# Mus musculus Ston2 – Stonin-2 [Q8BZ60]

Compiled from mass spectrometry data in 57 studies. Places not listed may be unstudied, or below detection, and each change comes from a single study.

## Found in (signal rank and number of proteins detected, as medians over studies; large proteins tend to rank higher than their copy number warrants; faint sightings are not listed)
  glomeruli; #2000 of 9700 (1 study)
  mini-oocytes; #2200 of 6000 (1 study)
  podocytes; #1800 of 3500 (1 study)
  quadriceps muscle; #2300 of 4700 (2 studies, 2000 to 2600)
  cortical astrocytes; #2800 of 6500 (1 study)
  astrocytes; #3000 of 6800 (2 studies, 2300 to 3700)
  brain; #3300 of 7600 (8 studies, middle half 2500 to 3900)
  full-grown oocytes; #2500 of 4200 (1 study)
  primary neurons; #3900 of 9200 (1 study)
  forebrain; #3700 of 7600 (1 study)
  kidney glomerulus; #4000 of 8800 (1 study)
  cerebral cortex; #4000 of 8600 (1 study)
  dorsal root ganglion; #4100 of 8800 (2 studies, 3200 to 5000)
  kidney; #4100 of 7400 (5 studies, 2500 to 4600)
  hippocampus; #3800 of 6500 (7 studies, 2900 to 4700)
  skin fibroblasts; #3500 of 5400 (1 study)
  hippocampal neurons; #4300 of 8000 (1 study)
  thalamus; #4600 of 8800 (1 study)
  hypothalamus; #4000 of 6700 (4 studies, 2600 to 4700)
  glomerulus; #4200 of 7400 (2 studies, 3700 to 4800)
  retina; #4300 of 7500 (2 studies, 4200 to 4400)
  sciatic nerve; #4200 of 7000 (3 studies, 3700 to 4400)
  ovary; #4500 of 7900 (1 study)
  striatum; #4700 of 7800 (3 studies, 4000 to 5000)
  splenic red pulp macrophages; #4400 of 6400 (1 study)
  embryonic stem cells; #4800 of 7200 (3 studies, 4700 to 4900)
  lung; #6800 of 9700 (1 study)

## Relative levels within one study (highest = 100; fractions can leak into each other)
  dorsal spinal cord 100, sciatic nerve 18, dorsal root ganglion 14, paw skin 7

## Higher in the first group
  mouse embryonic stem cells (E14TG2a) differentiated towards epiblast-like cells; 24 h of epiblast-like cell induction vs untreated: 2× (n=4)
  mouse embryonic stem cells (E14TG2a) differentiated towards epiblast-like cells; 48 h of epiblast-like cell induction vs untreated: 2.2× (n=4)
  mouse embryonic stem cells (E14TG2a) differentiated towards epiblast-like cells; 72 h of epiblast-like cell induction vs untreated: 2.6× (n=4)
  oocyte-like cells (mini-oocytes) induced in culture from mouse embryonic stem cells vs fully grown oocytes collected from ovaries of mice; 4F mini-oocytes (day 21) vs in vivo fully grown oocytes: 1.8× (n=3)

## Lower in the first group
  FACS-sorted blood progenitor cells from mice; GATA-2 -77 enhancer mutant vs wild type: 9.5× (n=3)
  EpCAM+ colonic epithelial cells sorted from distal colon of C57BL/6 mice; wild-type C. rodentium-attached cells (6 dpi) vs uninfected: 1.4× (n=3)
  EpCAM+ colonic epithelial cells sorted from distal colon of C57BL/6 mice; CRM12 C. rodentium-attached cells (6 dpi) vs uninfected: 1.4× (n=3)
  cultured primary mouse mast cells; IgE and IL-33 vs untreated: 1.7× (n=4)
  sorted male germ cells from mouse testis; early diplotene vs late pachytene spermatocytes: quantified only in Late pachytene (n=3)

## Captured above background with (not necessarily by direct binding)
  streptavidin pull-downs of biotinylated proteins from cortex of adult mice with astrocyte-specific AAV expression; astrocyte TurboID pull-down vs tdTomato control pull-down, both PBS-injected: 2.7× (n=3)
  anti-AP-2 alpha and control IgG immunoprecipitates from cerebellum of 8-week-old wild-type mice; AP-2 alpha immunoprecipitation vs control IgG immunoprecipitation: quantified only in AP-2 alpha IP (n=4)

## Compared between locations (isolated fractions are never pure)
  Mus musculus; dorsal spinal cord vs dorsal root ganglia: 7.1× higher (n=6)
  Mus musculus; kidney vs brain: 1.4× lower (n=2)
  Mus musculus nuclear extract; kidney vs liver, ZT10: 4.7× higher (n=3)
  Mus musculus; liver vs brain: 1.4× lower (n=2)
  Mus musculus; podocytes vs endothelial cells: quantified only in podocyte (n=5)

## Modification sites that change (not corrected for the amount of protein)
  S278 phosphorylation (Q8BZ60): mouse NMuMG mammary epithelial cells stably expressing the indicated construct; Fgfr2 lacking exon 18 vs full-length Fgfr2: 2.1× lower (n=4)